== Chloride intracellular channel protein 1 (Clic1) in Rattus norvegicus [Q6MG61] ==

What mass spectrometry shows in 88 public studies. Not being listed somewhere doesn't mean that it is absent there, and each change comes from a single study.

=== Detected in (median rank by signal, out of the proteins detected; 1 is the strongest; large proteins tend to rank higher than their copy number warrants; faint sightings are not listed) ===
NR8383 cells; no. 140 of 3700 (2 studies, 120 to 150)
cultured neuronal cells; no. 190 of 6300 (1 study)
PC12 cells; no. 210 of 3600 (3 studies, 100 to 270)
kidney; no. 220 of 4000 (6 studies, 150 to 310)
spleen; no. 190 of 2600 (1 study)
urine; no. 160 of 1900 (1 study)
NR8383 macrophages; no. 170 of 1300 (1 study)
C6 cells; no. 160 of 1100 (2 studies, 110 to 220)
lung; no. 370 of 5100 (3 studies, 270 to 450)
thymus; no. 320 of 3800 (1 study)
kidney tubules; no. 400 of 5900 (1 study)
astrocytes; no. 260 of 2200 (2 studies, 160 to 360)
skin; no. 160 of 780 (1 study)
cardiomyocytes; no. 380 of 3500 (4 studies, 220 to 880)
INS-1E cells; no. 520 of 6300 (2 studies, 490 to 560)
prostate; no. 420 of 3900 (1 study)
glomerulus; no. 530 of 6200 (1 study)
colon; no. 290 of 1800 (1 study)
cardiac fibroblasts; no. 390 of 2800 (1 study)
ovary; no. 420 of 2400 (1 study)
primitive heart tube; no. 730 of 7100 (1 study)
INS-1 cells; no. 620 of 5000 (1 study)
bronchoalveolar lavage fluid; no. 200 of 470 (1 study)
ependymal cells; no. 320 of 1100 (1 study)
bone marrow mesenchymal stromal cells; no. 820 of 7300 (1 study)
trigeminal ganglion; no. 670 of 4800 (1 study)
Sertoli cells; no. 650 of 4400 (1 study)
cerebrospinal fluid; no. 310 of 990 (1 study)
right atrium; no. 760 of 5700 (1 study)
left atrium; no. 770 of 5600 (1 study)
heart primordium; no. 1000 of 7200 (1 study)
heart ventricle; no. 560 of 2100 (1 study)
INS-1 832/13 cells; no. 760 of 3200 (1 study)
cochlea; no. 620 of 2000 (1 study)
biotube graft; no. 580 of 1600 (1 study)
left ventricle; no. 1100 of 5400 (1 study)
cardiomyocyte-neuron co-culture; no. 730 of 2500 (1 study)
right ventricle; no. 850 of 3200 (2 studies, 680 to 1000)
heart left ventricle; no. 900 of 3300 (4 studies, 710 to 1900)
heart; no. 1100 of 4200 (9 studies, middle half 1100 to 1500)
submandibular gland; no. 1300 of 4700 (1 study)
neurointermediate lobe of pituitary; no. 1700 of 7400 (2 studies, 1100 to 2300)
atrial cardiomyocytes; no. 1300 of 4400 (1 study)
skeletal muscle; no. 1000 of 2600 (2 studies, 900 to 1100)
spinal cord; no. 1500 of 5500 (4 studies, 700 to 4100)
testis; no. 1300 of 3000 (4 studies, 1200 to 2900)
liver; no. 1500 of 3600 (8 studies, middle half 1400 to 1900)
cerebral cortex; no. 1700 of 3900 (1 study)
lateral septum; no. 1700 of 3800 (1 study)
frontal cortex; no. 2300 of 5800 (2 studies, 1900 to 2800)
brain; no. 1800 of 3500 (3 studies, 1100 to 2300)
oligodendrocyte precursor cells; no. 1900 of 3400 (1 study)
RCS cells; no. 2000 of 3400 (1 study)
cortical neurons; no. 2700 of 4700 (1 study)
spermatids; no. 2600 of 4200 (1 study)
hippocampus; no. 3500 of 6800 (4 studies, 2800 to 4100)
cerebellar white matter; no. 3000 of 4900 (1 study)
cerebellum molecular layer; no. 3200 of 5100 (1 study)
nucleus accumbens; no. 3500 of 5900 (2 studies, 2500 to 4600)

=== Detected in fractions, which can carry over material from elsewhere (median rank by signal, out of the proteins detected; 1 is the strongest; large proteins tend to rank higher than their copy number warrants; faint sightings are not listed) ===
INS-1E cells, cytoplasm; no. 180 of 6800 (1 study)
PC12 cells, culture medium; no. 100 of 1600 (2 studies, 99 to 110)
cultured neuronal cells, culture medium; no. 190 of 2900 (1 study)
juxtamedullary renal cortex, depleted of abundant proteins; no. 160 of 1500 (1 study)
outer renal cortex, depleted of abundant proteins; no. 170 of 1500 (1 study)
NR8383 cells, culture medium; no. 130 of 450 (1 study)
NR8383 macrophages, culture medium; no. 140 of 540 (1 study)
C6 cells, culture medium; no. 180 of 630 (1 study)
L6 myoblasts, membranes; no. 1500 of 6200 (1 study)

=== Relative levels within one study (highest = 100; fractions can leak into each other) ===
kidney 100, spleen 66, lung 51, heart 15, down to brain 3
kidney 100, lung 39, skeletal muscle 13, testis 4
fractions of INS-1E cells: cytoplasm 100, whole 24, nucleus 1, membranes 1

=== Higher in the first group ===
hypoxia-ischemia with placebo vs sham surgery [right brain hemisphere of postnatal day 7 Wistar rat pups]: 2-fold (n=12)
MCAO with 1 day reperfusion vs sham [right cerebral cortex of adult rats]: 1.6-fold (n=4)
MCAO with 7 days reperfusion vs sham [right cerebral cortex of adult rats]: 3.5-fold (n=4)
MCAO with 14 days reperfusion vs sham [right cerebral cortex of adult rats]: 2.6-fold (n=4)
NHE6 knockout vs wild type [hippocampus of young (1.5-month-old) male rats]: 1.7-fold (n=7)
NHE6 knockout vs wild type [hippocampus of 8.5-month-old male rats]: 2.1-fold (n=7)
Tbx18 transduction vs GFP transduction [neonatal rat ventricular myocytes in culture]: 1.8-fold (n=5)

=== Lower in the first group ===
bile acid diet (1% w/w, 10 days) vs control diet [colonic epithelial cells isolated from male Wistar Munich rats]: 1.3-fold (n=5)

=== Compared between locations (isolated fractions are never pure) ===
C6 glioma cells vs astrocytes [Rattus norvegicus]: 1.5-fold lower (n=11)
cytoplasm vs total lysate [Rattus norvegicus INS-1E cells]: 3.2-fold higher (n=3)
membrane fraction vs total lysate [Rattus norvegicus INS-1E cells]: 33-fold lower (n=3)
nucleus vs total lysate [Rattus norvegicus INS-1E cells]: 26-fold lower (n=3)
kidney vs lung [Rattus norvegicus]: 2.2-fold higher (n=8, technical repeats)
kidney vs liver [Rattus norvegicus]: 9.4-fold higher (n=3)
lung vs kidney [Rattus norvegicus]: 2.7-fold lower (n=4)
leg muscle vs kidney [Rattus norvegicus]: 7.3-fold lower (n=4)
testis vs kidney [Rattus norvegicus]: 25-fold lower (n=4)